== Homo sapiens ETFDH, Electron transfer flavoprotein-ubiquinone oxidoreductase, mitochondrial (entries 1 to 256 of 769) ==

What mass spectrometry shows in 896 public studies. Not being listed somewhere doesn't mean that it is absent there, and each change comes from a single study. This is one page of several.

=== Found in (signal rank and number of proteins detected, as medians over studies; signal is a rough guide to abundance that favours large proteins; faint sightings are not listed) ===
* primary hepatocytes — no. 160 of 4900 (3 studies, 150 to 290)
* right ventricle myocardium — no. 120 of 2600 (1 study)
* left atrium — no. 180 of 5300 (1 study)
* interventricular septum — no. 190 of 5400 (1 study)
* right atrium — no. 190 of 5200 (2 studies, 160 to 220)
* liver spheroids — no. 160 of 3700 (2 studies, 110 to 210)
* left ventricle — no. 190 of 5000 (5 studies, 140 to 380)
* left ventricle myocardium — no. 180 of 2700 (2 studies, 110 to 240)
* heart left ventricle — no. 190 of 3100 (5 studies, 160 to 290)
* myocardium — no. 190 of 2800 (1 study)
* hepatocytes — no. 220 of 3500 (7 studies, 120 to 350)
* hepatocyte spheroids — no. 230 of 3200 (3 studies, 220 to 250)
* liver — no. 280 of 4700 (21 studies, middle half 190 to 380)
* pheochromocytoma cells — no. 260 of 3600 (1 study)
* kidney cortex — no. 350 of 4600 (2 studies, 310 to 390)
* left atrial appendage — no. 240 of 2200 (1 study)
* adrenal gland — no. 430 of 6300 (3 studies, 350 to 590)
* jejunal enterocytes — no. 430 of 6200 (1 study)
* prostate tumor orthograft (Homo sapiens with Mus musculus) — no. 320 of 3000 (1 study)
* heart — no. 290 of 2400 (6 studies, 160 to 760)
* kidney tubules — no. 430 of 5000 (1 study)
* small intestine epithelium — no. 200 of 890 (1 study)
* muscle-tendon tissue — no. 380 of 3000 (1 study)
* kidney tubulointerstitium — no. 570 of 6800 (1 study)
* soleus muscle — no. 500 of 4700 (2 studies, 350 to 650)
* occipital artery — no. 480 of 4200 (1 study)
* valve interstitial cells — no. 670 of 7600 (1 study)
* right atrial appendage — no. 500 of 3900 (1 study)
* type 1 skeletal muscle fibers — no. 340 of 1900 (1 study)
* adrenal medulla — no. 400 of 2400 (1 study)
* adipocytes — no. 500 of 3700 (2 studies, 290 to 720)
* type 2 skeletal muscle fibers — no. 370 of 1900 (1 study)
* kidney — no. 480 of 3100 (8 studies, middle half 280 to 710)
* skeletal muscle fibers — no. 410 of 2200 (7 studies, 300 to 540)
* pancreatic β-like cell spheroids — no. 430 of 2400 (1 study)
* retinal pigment epithelium — no. 840 of 7100 (1 study)
* skeletal muscle — no. 460 of 2100 (17 studies, middle half 320 to 550)
* temporal artery — no. 650 of 4200 (1 study)
* proximal tubular epithelial cells — no. 810 of 6400 (1 study)
* CA1 region of hippocampus — no. 790 of 5300 (1 study)
* HEK293 Flp-In cells — no. 1000 of 8400 (1 study)
* prefrontal cortex — no. 1000 of 8500 (1 study)
* brown adipocytes — no. 630 of 3100 (1 study)
* iPSC-derived cardioids — no. 780 of 4600 (1 study)
* placental villi (Homo sapiens with Zika virus) — no. 660 of 3200 (1 study)
* jejunal mucosa — no. 940 of 6400 (1 study)
* esophagus — no. 900 of 5800 (3 studies, 560 to 3000)
* exocrine pancreas — no. 910 of 5800 (2 studies, 500 to 1300)
* metastatic pancreatic ductal adenocarcinoma tumor — no. 1000 of 7000 (1 study)
* thoracic aorta — no. 1000 of 6800 (1 study)
* placenta — no. 640 of 2500 (1 study)
* HCCLM3 cells — no. 980 of 5800 (1 study)
* craniopharyngioma — no. 800 of 3600 (1 study)
* temporal cortex — no. 920 of 4800 (2 studies, 660 to 1200)
* stem cell-derived cardiomyocyte aggregates — no. 850 of 4000 (1 study)
* placental villi — no. 770 of 3200 (1 study)
* myospheres — no. 670 of 2500 (1 study)
* ileum — no. 820 of 3500 (1 study)
* synovial membrane — no. 1100 of 7000 (1 study)
* HepaRG cells — no. 650 of 2200 (3 studies, 480 to 660)
* synovial fibroblasts — no. 1100 of 6000 (1 study)
* skeletal muscle myotubes — no. 830 of 3400 (2 studies, 660 to 1000)
* premotor cortex — no. 860 of 3700 (1 study)
* pancreas — no. 960 of 4500 (5 studies, 810 to 2600)
* QH cells — no. 870 of 3500 (1 study)
* bile duct — no. 1000 of 4600 (1 study)
* Merkel cell carcinoma xenograft tumor (Homo sapiens with Mus musculus) — no. 1500 of 11000 (1 study)
* white matter — no. 1100 of 5200 (2 studies, 1000 to 1100)
* visceral adipose tissue — no. 720 of 2300 (3 studies, 400 to 870)
* pancreatic islets — no. 1000 of 4700 (3 studies, 690 to 1600)
* bone marrow plasma cells — no. 1100 of 4900 (2 studies, 990 to 1200)
* colon mucosa — no. 960 of 3700 (4 studies, 860 to 1100)
* anterior lens capsule — no. 1200 of 5500 (1 study)
* SGBS preadipocytes — no. 820 of 2600 (1 study)
* perirhinal cortex — no. 1100 of 4900 (1 study)
* mammary xenograft tumor (Homo sapiens with Mus musculus) — no. 1500 of 8100 (1 study)
* terminal ileum — no. 640 of 1500 (1 study)
* induced hepatocytes — no. 1300 of 5900 (1 study)
* Flp-In T-REx 293 cells — no. 1500 of 8300 (1 study)
* 293T cells — no. 1400 of 7600 (1 study)
* THP-1 macrophages (Homo sapiens with Vaccinia virus) — no. 1400 of 7200 (1 study)
* hippocampus — no. 1100 of 4200 (3 studies, 860 to 1300)
* EBC-1 cells — no. 1400 of 7100 (1 study)
* LNCaP AI cells — no. 1400 of 6700 (1 study)
* BT-20 cells — no. 1500 of 8100 (1 study)
* cerebral cortex — no. 1300 of 5500 (4 studies, 1100 to 1500)
* D283 Med cells — no. 1700 of 9600 (1 study)
* N/TERT-1 keratinocytes — no. 1400 of 6900 (1 study)
* Hs 578T cells — no. 1300 of 5800 (1 study)
* 293T cells (Homo sapiens with Severe acute respiratory syndrome coronavirus 2) — no. 1500 of 7600 (1 study)
* pleura — no. 1300 of 5500 (1 study)
* iPSC-derived cardiomyocytes — no. 1200 of 4600 (6 studies, 630 to 4500)
* cultured adipocytes — no. 1400 of 6000 (1 study)
* cardiac organoids — no. 1300 of 5200 (2 studies)
* pancreatic neuroendocrine neoplasm — no. 1500 of 7000 (1 study)
* SeAx cells — no. 1100 of 3500 (1 study)
* colon goblet cells — no. 1500 of 6800 (1 study)
* hepatic stellate cells — no. 1500 of 6400 (1 study)
* pancreatic tumor — no. 1700 of 8200 (2 studies, 1500 to 1900)
* granulosa cells — no. 1200 of 4000 (4 studies, 950 to 1500)
* colorectal adenoma — no. 1300 of 5200 (2 studies, 1300 to 1400)
* internal thoracic artery endothelial cells — no. 1000 of 3000 (1 study)
* subcutaneous adipose tissue — no. 1100 of 3100 (4 studies, 720 to 2100)
* placenta barrier model — no. 1600 of 7000 (1 study)
* cervical squamous cell carcinoma cells — no. 1500 of 6300 (1 study)
* UPMM3 cells — no. 1100 of 3200 (1 study)
* entorhinal cortex — no. 1300 of 4800 (1 study)
* prostate cancer organoids — no. 1600 of 7100 (1 study)
* substantia nigra — no. 1400 of 5000 (2 studies, 770 to 2000)
* patient-derived tumoroids — no. 1600 of 6600 (1 study)
* WaGa cells (Homo sapiens with Merkel cell polyomavirus) — no. 1300 of 4200 (1 study)
* acute myeloid leukemia cells — no. 1300 of 4300 (1 study)
* mesangial cells — no. 1700 of 6800 (1 study)
* pericytes — no. 1600 of 6500 (1 study)
* colon — no. 1300 of 4300 (8 studies, middle half 1200 to 1600)
* LNCaP cells — no. 1400 of 5000 (8 studies, middle half 1100 to 2100)
* appendix — no. 920 of 2000 (1 study)
* DKFZ-BT66 cells — no. 1500 of 5700 (1 study)
* leukemic stem/progenitor cells — no. 1800 of 7800 (1 study)
* iPSC-derived cortical neurons — no. 1400 of 4600 (1 study)
* iPSC-derived retinal pigment epithelium — no. 1800 of 7600 (1 study)
* fibroblasts (Homo sapiens with Human betaherpesvirus 5) — no. 1700 of 6900 (1 study)
* liver metastasis — no. 1700 of 7000 (1 study)
* CD34+ hematopoietic stem/progenitor cells — no. 1700 of 7000 (1 study)
* nasal mucosa — no. 1300 of 4000 (1 study)
* testis — no. 1300 of 3900 (2 studies, 1200 to 1400)
* Huh7 cells (Homo sapiens with Severe acute respiratory syndrome coronavirus 2) — no. 1800 of 7600 (1 study)
* PeTa cells — no. 1300 of 3700 (1 study)
* epidermis — no. 960 of 2100 (2 studies, 830 to 1100)
* ileal surface epithelium — no. 690 of 1100 (1 study)
* transplanted colon organoids — no. 1500 of 4700 (1 study)
* intestinal organoid monolayers (Homo sapiens with microbial community) — no. 1700 of 6300 (1 study)
* bronchoalveolar lavage fluid — no. 1500 of 4600 (1 study)
* KM12L4a cells — no. 1600 of 5600 (1 study)
* HFFF-TERT fibroblasts (Homo sapiens with Human betaherpesvirus 5) — no. 1800 of 7000 (2 studies, 1700 to 2000)
* mobilized peripheral blood CD34+ cells — no. 2000 of 8300 (1 study)
* brainstem — no. 1400 of 4000 (1 study)
* astrocytes — no. 1700 of 5600 (1 study)
* brain — no. 1500 of 4700 (5 studies, 1000 to 2900)
* kidney tubular epithelial cells — no. 2100 of 9200 (1 study)
* AMO-1 cells — no. 1600 of 5300 (1 study)
* pelvis — no. 1700 of 5400 (1 study)
* nasal epithelium ALI culture — no. 1500 of 4300 (1 study)
* UPMM2 cells — no. 1200 of 3000 (1 study)
* nasal epithelium ALI culture (Homo sapiens with Severe acute respiratory syndrome coronavirus 2) — no. 1500 of 4300 (1 study)
* NCI-H929 cells — no. 2100 of 8500 (1 study)
* iris — no. 1200 of 2800 (1 study)
* AML blasts — no. 1700 of 5800 (2 studies, 1700 to 1800)
* MCF7 and T47D cells — no. 2000 of 7400 (1 study)
* AML cells — no. 1800 of 5800 (4 studies, 1300 to 2400)
* astrocytes (Homo sapiens with Severe acute respiratory syndrome coronavirus 2) — no. 1700 of 5600 (1 study)
* sperm — no. 1600 of 5000 (5 studies, 1400 to 1800)
* CD4+CCR6+ T cells — no. 1600 of 5000 (1 study)
* LS180 cells — no. 2400 of 11000 (1 study)
* pericytes (Homo sapiens with Human immunodeficiency virus 1 with Severe acute respiratory syndrome coronavirus 2) — no. 1900 of 6500 (1 study)
* astrocytes (Homo sapiens with Human immunodeficiency virus 1 with Severe acute respiratory syndrome coronavirus 2) — no. 1700 of 5600 (1 study)
* enteroids — no. 1900 of 6300 (1 study)
* cardiac microtissue — no. 1400 of 3300 (1 study)
* 2-cell embryo — no. 1800 of 6100 (1 study)
* CD4+ CAR-T cells — no. 1700 of 5100 (1 study)
* peripheral blood leukemia cells — no. 1800 of 5600 (3 studies, 1700 to 2500)
* MKN45 cells — no. 1200 of 2400 (1 study)
* temporal lobe — no. 1500 of 3800 (1 study)
* MM6 cells — no. 1800 of 5900 (1 study)
* TEX cells — no. 2000 of 6800 (1 study)
* vertebra — no. 1800 of 5700 (1 study)
* JJN-3 cells — no. 2200 of 8400 (1 study)
* Ewing sarcoma xenograft tumors (Homo sapiens with Mus musculus) — no. 1800 of 5600 (1 study)
* bone marrow mesenchymal stromal cells — no. 1700 of 4800 (2 studies, 1600 to 1800)
* pericytes (Homo sapiens with Severe acute respiratory syndrome coronavirus 2) — no. 1900 of 6500 (1 study)
* HPAC cells — no. 1900 of 6100 (1 study)
* CD4+ T cells — no. 2100 of 7700 (2 studies, 1300 to 3000)
* olfactory bulb — no. 1300 of 3000 (2 studies, 1200 to 1500)
* skull — no. 1700 of 5100 (1 study)
* NUGC-4 cells — no. 1200 of 2300 (1 study)
* RC-K8 cells — no. 2200 of 7800 (1 study)
* peripheral blood AML blasts — no. 1800 of 5500 (1 study)
* prostate — no. 1700 of 4700 (2 studies, 1300 to 2100)
* NALM-6 cells — no. 2200 of 8100 (1 study)
* meninges — no. 1200 of 2400 (1 study)
* dermal microvascular endothelial cells — no. 2000 of 6500 (1 study)
* T-ALL cells — no. 2200 of 7500 (1 study)
* ovarian clear cell carcinoma cells — no. 2000 of 6100 (1 study)
* HBLAK cells — no. 1200 of 2400 (1 study)
* HEL cells — no. 1900 of 5500 (1 study)
* breast — no. 1900 of 5900 (3 studies, 1400 to 2300)
* LS174T cells — no. 2000 of 6000 (1 study)
* T cells — no. 1700 of 4200 (2 studies, 1500 to 1800)
* Huh7 cells (Homo sapiens with MERS coronavirus) — no. 2100 of 6900 (1 study)
* HFFF2 cells (Homo sapiens with Human betaherpesvirus 5) — no. 2100 of 6800 (1 study)
* chorionic villi — no. 1000 of 1500 (1 study)
* LS1034 cells — no. 2300 of 7900 (1 study)
* pluripotent stem cells — no. 1900 of 5600 (1 study)
* trophectoderm-like cells — no. 2400 of 8600 (1 study)
* peripheral blood leukocytes — no. 1700 of 4100 (1 study)
* KMS-34 cells — no. 1800 of 4700 (1 study)
* BT12 cells — no. 1300 of 2400 (1 study)
* thyroid — no. 1200 of 2200 (1 study)
* skin tumor — no. 2100 of 6500 (1 study)
* colorectal tumor — no. 1900 of 5100 (4 studies, 1600 to 3400)
* iPSC-derived macrophages — no. 1900 of 5300 (3 studies, 1500 to 3100)
* blood platelets — no. 1700 of 4100 (1 study)
* Huh7 cells (Homo sapiens with SARS coronavirus) — no. 2100 of 6500 (1 study)
* Mono-Mac-6 cells — no. 2100 of 6000 (1 study)
* sensorimotor cortex — no. 1500 of 3200 (1 study)
* THP-1 cells (Homo sapiens with Semliki Forest virus) — no. 1900 of 4900 (1 study)
* differentiated neurons — no. 1500 of 3200 (1 study)
* rectal cancer — no. 1700 of 4000 (1 study)
* monocytes (Homo sapiens with Zika virus) — no. 1400 of 2800 (1 study)
* osteoblasts — no. 2300 of 7100 (1 study)
* paraganglioma — no. 1600 of 3500 (1 study)
* oral squamous cell carcinoma — no. 1800 of 4600 (1 study)
* foreskin fibroblasts — no. 2300 of 7200 (1 study)
* skull bone marrow — no. 1800 of 4300 (1 study)
* 3D bone model — no. 1600 of 3300 (1 study)
* CD34+ bone marrow cells — no. 1800 of 4100 (1 study)
* OCI-Ly1 cells — no. 2400 of 7900 (1 study)
* Panc 10.05 cells — no. 2000 of 5500 (1 study)
* head and neck squamous cell carcinoma tumor — no. 2600 of 9200 (1 study)
* pelvis bone marrow — no. 2000 of 5500 (1 study)
* breast tumor — no. 1900 of 4900 (3 studies, 900 to 2700)
* H441 cells — no. 2400 of 7600 (3 studies, 1600 to 3300)
* dentate gyrus — no. 1900 of 4900 (1 study)
* mitral valve — no. 1500 of 3000 (1 study)
* glioblastoma cells — no. 2300 of 6800 (4 studies, 2000 to 3000)
* ascending colon — no. 1300 of 2300 (1 study)
* BT-549 cells — no. 2400 of 7200 (2 studies, 2000 to 2800)
* neutrophils — no. 1500 of 2900 (3 studies, 810 to 2700)
* MCF10A cells — no. 2100 of 5600 (9 studies, middle half 2000 to 3100)
* ovarian carcinoma — no. 1900 of 4400 (1 study)
* SK-BR-3 cells — no. 2100 of 5700 (2 studies, 1800 to 2400)
* HFFF2 cells — no. 2300 of 6700 (1 study)
* differentiated neural progenitor cells — no. 2200 of 5900 (1 study)
* A549 cells (Homo sapiens with Simian adenovirus Y25 with Severe acute respiratory syndrome coronavirus 2) — no. 2300 of 6400 (1 study)
* pancreatic tumor epithelium — no. 1600 of 3200 (1 study)
* A673 cells — no. 2200 of 5900 (2 studies, 1800 to 2600)
* fibroblasts (Homo sapiens with human cytomegalovirus) — no. 2300 of 6600 (1 study)
* LGG275 astrocytoma cells — no. 2100 of 5300 (1 study)
* IMR-90 cells — no. 2500 of 7500 (1 study)
* DKFZ-BT40 cells — no. 2200 of 5600 (1 study)
* iPSC-derived microglia — no. 2400 of 6700 (2 studies, 2000 to 2700)
* MEL202 R625G-DEG cells — no. 2600 of 7900 (1 study)
* exocrine pancreas parenchyma — no. 1400 of 2500 (1 study)
* colon submucosa/wall — no. 1600 of 3000 (1 study)
* umbilical vein endothelial cells — no. 2200 of 5900 (3 studies, 1800 to 3600)
* MOLT-4 cells — no. 2200 of 5600 (2 studies, 1900 to 2400)
* ARPE-19 cells — no. 2400 of 6600 (2 studies)
* A-498 cells — no. 2500 of 7400 (1 study)
* cancer-associated fibroblasts — no. 2400 of 6700 (2 studies, 1800 to 3000)
* KBM-7 cells — no. 2500 of 7500 (1 study)
* articular chondrocytes — no. 2500 of 7200 (1 study)
* monocytes — no. 1700 of 3400 (2 studies, 1200 to 2200)
* middle temporal gyrus — no. 1700 of 3200 (1 study)
* SaOS-2 cells — no. 2400 of 7000 (1 study)
* cerebellum — no. 1800 of 3700 (5 studies, 940 to 2000)
* skin mast cells — no. 1600 of 2900 (1 study)